**Mus musculus Banf2, Barrier-to-autointegration factor-like protein**

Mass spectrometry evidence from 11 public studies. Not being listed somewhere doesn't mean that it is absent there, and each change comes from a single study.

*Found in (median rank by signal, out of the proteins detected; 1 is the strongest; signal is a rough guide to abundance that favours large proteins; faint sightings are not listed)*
testis; #1300 of 4000 (6 studies, 710 to 2700)
round spermatids; #2700 of 6100 (2 studies, 1700 to 3600)
sperm; #2800 of 4200 (1 study)

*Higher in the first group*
round spermatids vs late diplotene spermatocytes — sorted male germ cells from mouse testis — quantified only in Round spermatids (n=3)
zygotene vs leptotene spermatocytes — sorted male germ cells from mouse testis — quantified only in Zygotene (n=3)

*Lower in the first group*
human aromatase overexpression (AROM+) vs wild type — testis of 11-month-old male mice — 4.3x (n=3)
Mov10l1 conditional knockout vs littermate control — testes of adult mice — quantified only in Control (n=5)
NHWD870 (4 mg/kg, 3 weeks) vs untreated — testis of six-week-old male C57 mice — 2x (n=3)